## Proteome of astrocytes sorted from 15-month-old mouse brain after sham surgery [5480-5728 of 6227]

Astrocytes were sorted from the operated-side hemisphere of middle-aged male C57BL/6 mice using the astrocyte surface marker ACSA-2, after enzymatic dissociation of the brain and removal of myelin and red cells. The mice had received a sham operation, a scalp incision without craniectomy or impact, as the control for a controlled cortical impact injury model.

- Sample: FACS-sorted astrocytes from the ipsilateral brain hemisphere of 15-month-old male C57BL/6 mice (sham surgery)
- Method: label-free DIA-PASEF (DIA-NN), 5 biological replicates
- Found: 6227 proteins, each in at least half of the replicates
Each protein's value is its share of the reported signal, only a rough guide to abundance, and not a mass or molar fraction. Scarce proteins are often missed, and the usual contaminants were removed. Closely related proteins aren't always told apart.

Serine/threonine-protein kinase 38-like (Stk38l): 8.8 ppm; Spectrin beta chain, erythrocytic (Sptb): 8.8 ppm; Centrosomal protein of 164 kDa (Cep164): 8.8 ppm; Afadin- and alpha-actinin-binding protein (Ssx2ip): 8.8 ppm, seen in 3 of 5; Retinoic acid receptor RXR-alpha (Rxra): 8.8 ppm; mRNA decay activator protein ZFP36L2 (Zfp36l2): 8.8 ppm; Alcohol dehydrogenase 1 (Adh1): 8.8 ppm, seen in 4 of 5; Coiled-coil domain-containing protein 190 (Ccdc190): 8.8 ppm, seen in 4 of 5.
pre-rRNA 2'-O-ribose RNA methyltransferase FTSJ3 (Ftsj3): 8.8 ppm; RalA-binding protein 1 (Ralbp1): 8.8 ppm; BRISC and BRCA1-A complex member 2 (Babam2): 8.8 ppm; Protein-tyrosine sulfotransferase 1 (Tpst1): 8.8 ppm; Inactive dipeptidyl peptidase 10 (Dpp10): 8.7 ppm; Fibroblast growth factor 12 (Fgf12/Fgf14): 8.7 ppm; Integrator complex subunit 3 (Ints3): 8.7 ppm, seen in 4 of 5; E3 ubiquitin-protein ligase UBR1 (Ubr1): 8.7 ppm.
Major facilitator superfamily domain-containing protein 10 (Mfsd10): 8.7 ppm, seen in 4 of 5; Shootin-1 (Shtn1): 8.7 ppm; FAT atypical cadherin 1 (Fat1): 8.7 ppm; Small G protein signaling modulator 1 (Sgsm1): 8.7 ppm; tRNA wybutosine-synthesizing protein 5 (Tyw5): 8.7 ppm; Zinc finger protein 609 (Znf609): 8.7 ppm; Protein FAM107B (Fam107b): 8.7 ppm, seen in 3 of 5; Tensin-2 (Tns2): 8.6 ppm.
Beta-1,3-galactosyltransferase 5 (B3galt5): 8.6 ppm; Regulator of G-protein signaling 12 (Rgs12): 8.6 ppm, seen in 4 of 5; Small ribosomal subunit protein uS5m (Mrps5): 8.6 ppm, seen in 4 of 5; Centrosomal protein of 170 kDa protein B (Cep170b): 8.6 ppm; Protein O-mannosyl-transferase TMEM260 (Tmem260): 8.6 ppm; Transcription cofactor vestigial-like protein 4 (Vgll4): 8.6 ppm, seen in 4 of 5; E3 ubiquitin-protein ligase SMURF1 (Smurf1): 8.6 ppm, seen in 3 of 5; Nucleolar complex protein 4 homolog (Noc4l): 8.6 ppm.
SH3 domain-binding protein 1 (Sh3bp1): 8.6 ppm, seen in 4 of 5; Zinc finger protein 592 (Znf592): 8.6 ppm; Cleavage and polyadenylation specificity factor subunit 4 (Cpsf4): 8.5 ppm, seen in 4 of 5; Ecotropic viral integration site 5 like (Evi5l): 8.5 ppm, seen in 4 of 5; N-myc-interactor (Nmi): 8.5 ppm; Cerebral cavernous malformations protein 2 homolog (Ccm2): 8.5 ppm; Cyclin-dependent kinase 18 (Cdk18): 8.5 ppm, seen in 4 of 5; DNA (cytosine-5)-methyltransferase 1 (Dnmt1): 8.5 ppm.
Nuclear envelope pore membrane protein POM 121 (Pom121): 8.5 ppm; WD repeat-containing protein 81 (Wdr81): 8.5 ppm; Pleckstrin homology domain containing, family A member 5 (Plekha5): 8.5 ppm, seen in 4 of 5; Histone-lysine N-methyltransferase SETD1A (Setd1a): 8.5 ppm; Oligodendrocyte transcription factor 1 (Olig1): 8.5 ppm; DNA repair endonuclease XPF (Ercc4): 8.5 ppm, seen in 4 of 5; Zinc finger protein RFP (Trim27): 8.4 ppm; E3 ubiquitin-protein ligase TRIM56 (Trim56): 8.4 ppm.
Ankyrin repeat and BTB/POZ domain-containing protein 2 (Abtb2): 8.4 ppm; Zinc finger protein 280D (Znf280d): 8.4 ppm, seen in 4 of 5; Atrophin-1 (Atn1): 8.4 ppm; BMS1 homolog, ribosome assembly protein (Yeast) (Bms1): 8.4 ppm; Calcium uptake protein 3, mitochondrial (Micu3): 8.4 ppm; Antigen peptide transporter 2 (Tap2): 8.4 ppm, seen in 4 of 5; Carnosine synthase 1 (Carns1): 8.4 ppm, seen in 4 of 5; Cilia- and flagella-associated protein 52 (Cfap52): 8.4 ppm.
Synaptotagmin-7 (Syt7): 8.4 ppm; Outer dynein arm-docking complex subunit 3 (ODAD3): 8.4 ppm, seen in 4 of 5; S phase cyclin A-associated protein in the ER (Scaper): 8.3 ppm; Tubulin alpha-8 chain (Tuba8): 8.3 ppm, seen in 4 of 5; Cyhr1: 8.3 ppm; Zinc finger protein 346 (Znf346): 8.3 ppm, seen in 4 of 5; Adenosine deaminase (Ada): 8.3 ppm, seen in 4 of 5; Peroxisomal biogenesis factor 39 (Pex39): 8.3 ppm, seen in 4 of 5.
Stathmin-3 (Stmn3): 8.3 ppm; PCI domain-containing protein 2 (Pcid2): 8.3 ppm; Retinoblastoma-like protein 2 (Rbl2): 8.3 ppm; FERM and PDZ domain-containing protein 2 (Frmpd2): 8.3 ppm, seen in 4 of 5; Kelch-like 5 (Klhl5): 8.3 ppm; Zinc finger matrin-type protein 5 (Zmat5): 8.3 ppm, seen in 4 of 5; Ubiquitin carboxyl-terminal hydrolase 48 (Usp48): 8.3 ppm; Transcription initiation factor TFIID subunit 7 (Taf7): 8.3 ppm, seen in 4 of 5.
Centrosomal protein of 85 kDa-like (Cep85l): 8.3 ppm; Sestrin-3 (Sesn3): 8.3 ppm; RING finger protein 11 (Rnf11): 8.3 ppm; F-box only protein 3 (Fbxo3): 8.2 ppm; Protein O-mannosyl-transferase 1 (Pomt1): 8.2 ppm, seen in 4 of 5; Abscission/NoCut checkpoint regulator (Zfyve19): 8.2 ppm; Upstream stimulatory factor 2 (Usf2): 8.2 ppm, seen in 4 of 5; Aldehyde oxidase 1 (Aox1): 8.2 ppm.
E3 ubiquitin-protein ligase RNF126 (Rnf126): 8.2 ppm, seen in 4 of 5; Leukocyte receptor cluster member 8 homolog (Leng8): 8.2 ppm, seen in 4 of 5; BLOC-1-related complex subunit 6 (Borcs6): 8.2 ppm; OTU domain-containing protein 4 (Otud4): 8.2 ppm; Polypeptide N-acetylgalactosaminyltransferase 11 (Galnt11): 8.2 ppm; Zinc phosphodiesterase ELAC protein 2 (Elac2): 8.2 ppm; N-glycosylase/DNA lyase (Ogg1): 8.2 ppm, seen in 3 of 5; GTP-binding protein (Ifi47): 8.2 ppm.
Spindle and centriole-associated protein 1 (Spice1): 8.2 ppm; 5'-nucleotidase domain containing 2 (Nt5dc2): 8.1 ppm, seen in 4 of 5; Anaphase-promoting complex subunit 2 (Anapc2): 8.1 ppm; Protein UXT (Uxt): 8.1 ppm; TBC1 domain family member 7 (Tbc1d7): 8.1 ppm, seen in 4 of 5; GA-binding protein subunit beta-2 (Gabpb2): 8.1 ppm, seen in 4 of 5; Peptidyl-prolyl cis-trans isomerase C (Ppic): 8.1 ppm, seen in 3 of 5; Serine/threonine-protein phosphatase 4 regulatory subunit 3B (Ppp4r3b): 8.1 ppm.
Histamine H1 receptor (Hrh1): 8.1 ppm, seen in 4 of 5; Disks large homolog 5 (Dlg5): 8.1 ppm; INO80 complex subunit C (Ino80c): 8.1 ppm; Signal-induced proliferation-associated 1-like protein 2 (Sipa1l2): 8.1 ppm; Guanylate cyclase soluble subunit alpha-1 (Gucy1a1): 8.1 ppm; Transcriptional adapter 3 (Tada3): 8.1 ppm, seen in 4 of 5; Rho guanine nucleotide exchange factor 9 (Arhgef9): 8.1 ppm; Protein PRRC2B (Prrc2b): 8.1 ppm.
U6 snRNA-associated Sm-like protein LSm1 (Lsm1): 8.1 ppm; Protein DOP1B (Dop1b): 8 ppm, seen in 4 of 5; Transcription initiation factor TFIID subunit 8 (Taf8): 8 ppm, seen in 4 of 5; Autophagy-related protein 9A (Atg9a): 8 ppm, seen in 4 of 5; Histone-lysine N-methyltransferase SETDB1 (Setdb1): 8 ppm; Transcriptional regulator Kaiso (Zbtb33): 8 ppm; ATPase family, AAA domain containing 2B (Atad2b): 8 ppm; YTH domain-containing protein 1 (Ythdc1): 8 ppm, seen in 4 of 5.
Mitochondrial inner membrane m-AAA protease component AFG3L1 (Afg3l1): 8 ppm, seen in 3 of 5; Protein YIF1B (Yif1b): 8 ppm; Stabilizer of axonemal microtubules 2 (Saxo2): 8 ppm, seen in 4 of 5; BBSome complex member BBS4 (Bbs4): 8 ppm; Cytoplasmic tRNA 2-thiolation protein 1 (Ctu1): 8 ppm; Transcription factor MafG (Mafg): 8 ppm; Cilia- and flagella-associated protein 410 (Cfap410): 8 ppm; Glutathione hydrolase 5 proenzyme (Ggt5): 8 ppm, seen in 4 of 5.
PNMA family member 8B (Pnma8b): 8 ppm; Papillary Renal Cell carcinoma (Translocation-associated) (Prcc): 8 ppm; Phosphatidylinositol 4-kinase beta (Pi4kb): 8 ppm, seen in 4 of 5; Rho guanine nucleotide exchange factor 17 (Arhgef17): 8 ppm; YEATS domain-containing protein 2 (Yeats2): 8 ppm; Calcipressin-2 (Rcan2): 7.9 ppm; Progestin and adipoQ receptor family member 4 (Paqr4): 7.9 ppm; Phosphatidylinositol 3-kinase regulatory subunit beta (Pik3r2): 7.9 ppm.
Cingulin-like protein 1 (Cgnl1): 7.9 ppm; Stathmin-4 (Stmn4): 7.9 ppm, seen in 4 of 5; Exportin-4 (Xpo4): 7.9 ppm, seen in 4 of 5; Dystrophin-related protein 2 (Drp2): 7.9 ppm, seen in 4 of 5; Amyloid-beta A4 precursor protein-binding family A member 1 (Apba1): 7.9 ppm; Insulin-like growth factor 1 receptor (Igf1r): 7.9 ppm; Pantothenate kinase 2, mitochondrial (Pank2): 7.9 ppm; DnaJ homolog subfamily C member 15 (Dnajc15): 7.9 ppm, seen in 3 of 5.
Heme-binding protein 2 (Hebp2): 7.9 ppm; Pleckstrin homology domain-containing family A member 6 (Plekha6): 7.9 ppm, seen in 4 of 5; Protein spire homolog 1 (Spire1): 7.9 ppm; Transmembrane protein 19 (Tmem19): 7.9 ppm, seen in 4 of 5; SLIT-ROBO Rho GTPase-activating protein 1 (Srgap1): 7.9 ppm, seen in 4 of 5; ADP-ribosylation factor GTPase-activating protein 3 (Arfgap3): 7.9 ppm, seen in 4 of 5; Zinc finger protein with KRAB and SCAN domains 8 (Zkscan8): 7.9 ppm; Protein RIC-3 (Ric3): 7.9 ppm.
Tyrosine-protein kinase Lyn (Lyn): 7.9 ppm, seen in 4 of 5; PHD finger protein 21A (Phf21a): 7.9 ppm, seen in 4 of 5; Methionine aminopeptidase 1D, mitochondrial (Metap1d): 7.9 ppm, seen in 4 of 5; Retinol dehydrogenase 10 (Rdh10): 7.9 ppm; Serpin B5 (Serpinb5): 7.8 ppm, seen in 3 of 5; FGGY carbohydrate kinase domain-containing protein (Fggy): 7.8 ppm, seen in 4 of 5; SS18-like protein 2 (Ss18l2): 7.8 ppm, seen in 4 of 5; Dual specificity protein phosphatase 15 (Dusp15): 7.8 ppm, seen in 4 of 5.
Bone marrow stromal antigen 2 (Bst2): 7.8 ppm, seen in 4 of 5; Histone deacetylase 8 (Hdac8): 7.8 ppm, seen in 4 of 5; Ataxin-3 (Atxn3): 7.8 ppm; ESF1 homolog (Esf1): 7.8 ppm, seen in 4 of 5; GRB2-associated-binding protein 2 (Gab2): 7.8 ppm; UDP-glucuronic acid decarboxylase 1 (Uxs1): 7.7 ppm; Pentatricopeptide repeat-containing protein 2, mitochondrial (Ptcd2): 7.7 ppm; Delta-sarcoglycan (Sgcd): 7.7 ppm.
Nuclear transcription factor, X-box binding-like 1 (Nfxl1): 7.7 ppm, seen in 3 of 5; Conserved oligomeric Golgi complex subunit 5 (Cog5): 7.7 ppm; Plexin-A4 (Plxna4): 7.7 ppm; Dimethylaniline monooxygenase [N-oxide-forming] 2 (Fmo2): 7.7 ppm, seen in 4 of 5; Kinase suppressor of Ras 1 (Ksr1): 7.7 ppm; Transforming acidic coiled-coil-containing protein 2 (Tacc2): 7.7 ppm, seen in 4 of 5; Alpha-L-iduronidase (Idua): 7.7 ppm; Dynein axonemal assembly factor 9 (Dnaaf9): 7.7 ppm, seen in 4 of 5.
Dedicator of cytokinesis protein 5 (Dock5): 7.7 ppm; Ribonucleoside-diphosphate reductase subunit M2 B (Rrm2b): 7.7 ppm; Dimethyladenosine transferase (Dimt1): 7.7 ppm; Caveolin-2 (Cav2): 7.7 ppm, seen in 3 of 5; BRCA1-associated protein (Brap): 7.7 ppm; TBC1 domain family member 10A (Tbc1d10a): 7.7 ppm, seen in 4 of 5; BRCA2 and CDKN1A-interacting protein (Bccip): 7.6 ppm; GPALPP motifs-containing protein 1 (Gpalpp1): 7.6 ppm, seen in 4 of 5.
Splicing factor, suppressor of white-apricot homolog (Sfswap): 7.6 ppm; Calcium/calmodulin-dependent protein kinase kinase 1 (Camkk1): 7.6 ppm; Nucleolar pre-ribosomal-associated protein 1 (Urb1): 7.6 ppm; Cytochrome b-245 chaperone 1 (Cybc1): 7.6 ppm, seen in 4 of 5; E3 ubiquitin-protein ligase HECTD3 (Hectd3): 7.6 ppm; Membrane-associated guanylate kinase, WW and PDZ domain-containing protein 3 (Magi3): 7.6 ppm; Protein Flattop (Cfap126): 7.6 ppm; E3 ubiquitin-protein ligase SHPRH (Shprh): 7.6 ppm.
Serpin B13 (Serpinb13): 7.6 ppm, seen in 3 of 5; Kazrin (Kazn): 7.5 ppm; Arfaptin-1 (Arfip1): 7.5 ppm; Ubiquitin-protein ligase E3C (Ube3c): 7.5 ppm; Recombining binding protein suppressor of hairless (Rbpj): 7.5 ppm; Mediator of RNA polymerase II transcription subunit 14 (Med14): 7.5 ppm; Purine-rich element-binding protein gamma (Purg): 7.5 ppm, seen in 4 of 5; Integrator complex subunit 11 (Ints11): 7.5 ppm.
Tubulin--tyrosine ligase (Ttl): 7.5 ppm; Metallo-beta-lactamase domain-containing protein 1 (Mblac1): 7.5 ppm; Tetratricopeptide repeat protein 33 (Ttc33): 7.5 ppm; PTB-containing, cubilin and LRP1-interacting protein (Pid1): 7.5 ppm; Probable ATP-dependent RNA helicase DDX27 (Ddx27): 7.5 ppm, seen in 4 of 5; Dip2c protein (Dip2c): 7.5 ppm, seen in 4 of 5; AN1-type zinc finger protein 1 (Zfand1): 7.4 ppm; CMP-sialic acid transporter (Slc35a1): 7.4 ppm.
2-oxoglutarate and iron-dependent oxygenase domain-containing protein 3 (Ogfod3): 7.4 ppm, seen in 4 of 5; Basement membrane-specific heparan sulfate proteoglycan core protein (Hspg2): 7.4 ppm; E3 ubiquitin-protein ligase RNF31 (Rnf31): 7.4 ppm; Dynein regulatory complex protein 1 (Drc1): 7.4 ppm; DENN domain-containing protein 11 (Dennd11): 7.4 ppm; NADH-cytochrome b5 reductase 2 (Cyb5r2): 7.4 ppm, seen in 4 of 5; Histone-lysine N-methyltransferase SETD2 (Setd2): 7.4 ppm; FYVE, RhoGEF and PH domain-containing protein 6 (Fgd6): 7.4 ppm.
Akirin-2 (Akirin2): 7.4 ppm, seen in 3 of 5; BTB/POZ domain-containing protein KCTD1 (Kctd1): 7.4 ppm; Band 3 anion transport protein (Slc4a1): 7.4 ppm, seen in 3 of 5; Leucine-rich repeat and immunoglobulin-like domain-containing nogo receptor-interacting protein 1 (Lingo1): 7.4 ppm; Class E basic helix-loop-helix protein 41 (Bhlhe41): 7.4 ppm, seen in 4 of 5; MMS19 nucleotide excision repair protein homolog (Mms19): 7.4 ppm; Peptidylprolyl isomerase domain and WD repeat-containing protein 1 (Ppwd1): 7.4 ppm; Beta-adrenergic receptor kinase 1 (Grk2): 7.3 ppm.
Fatty-acid amide hydrolase 1 (Faah): 7.3 ppm; ERC protein 2 (Erc2): 7.3 ppm, seen in 4 of 5; Selenocysteine insertion sequence-binding protein 2-like (Secisbp2l): 7.3 ppm, seen in 4 of 5; Transcription factor SPT20 homolog (Supt20h): 7.3 ppm; Intraflagellar transport protein 20 homolog (Ift20): 7.3 ppm, seen in 4 of 5; Coiled-coil domain-containing protein 9B (Ccdc9b): 7.3 ppm, seen in 3 of 5; Ras-related protein Rab-27A (Rab27a): 7.3 ppm, seen in 4 of 5; 1-phosphatidylinositol 4,5-bisphosphate phosphodiesterase eta-2 (Plch2): 7.3 ppm.
RAD50-interacting protein 1 (Rint1): 7.3 ppm, seen in 3 of 5; Splicing factor, arginine/serine-rich 19 (Scaf1): 7.3 ppm; Xylosyltransferase 1 (Xylt1): 7.3 ppm; Inhibitor of nuclear factor kappa-B kinase subunit beta (Ikbkb): 7.3 ppm; Zinc finger CCCH-type with G patch domain-containing protein (Zgpat): 7.3 ppm; Amyloid-beta A4 precursor protein-binding family A member 3 (Apba3): 7.3 ppm; COUP transcription factor 1 (Nr2f1): 7.3 ppm, seen in 4 of 5; Sperm-associated antigen 8 (Spag8): 7.2 ppm, seen in 4 of 5.
SWI/SNF-related matrix-associated actin-dependent regulator of chromatin subfamily E member 1-related (Hmg20b): 7.2 ppm, seen in 3 of 5; Sentrin-specific protease 6 (Senp6): 7.2 ppm, seen in 4 of 5; ADP-ribosylation factor-like protein 6-interacting protein 4 (Arl6ip4): 7.2 ppm, seen in 4 of 5; Protein FAM171A2 (Fam171a2): 7.2 ppm, seen in 4 of 5; Palmitoyl thioesterase CPT1C (Cpt1c): 7.2 ppm; Probable ATP-dependent RNA helicase DDX20 (Ddx20): 7.2 ppm; Ubiquitin-associated protein 2 (Ubap2): 7.2 ppm; 1-phosphatidylinositol 3-phosphate 5-kinase (Pikfyve): 7.2 ppm.
Alpha-1,3-mannosyl-glycoprotein 2-beta-N-acetylglucosaminyltransferase (Mgat1): 7.2 ppm, seen in 3 of 5; Sushi domain-containing protein 2 (Susd2): 7.2 ppm; Adenylate kinase 9 (Ak9): 7.2 ppm, seen in 4 of 5; Uridine diphosphate glucose pyrophosphatase NUDT14 (Nudt14): 7.2 ppm; Cilia- and flagella-associated protein 74 (Cfap74): 7.2 ppm, seen in 4 of 5; Testis development-related protein (Tdrp): 7.2 ppm; Dipeptidyl peptidase 4 (Dpp4): 7.2 ppm, seen in 3 of 5; Rho guanine nucleotide exchange factor 11 (Arhgef11): 7.1 ppm.
Male-specific lethal 1 homolog (Msl1): 7.1 ppm.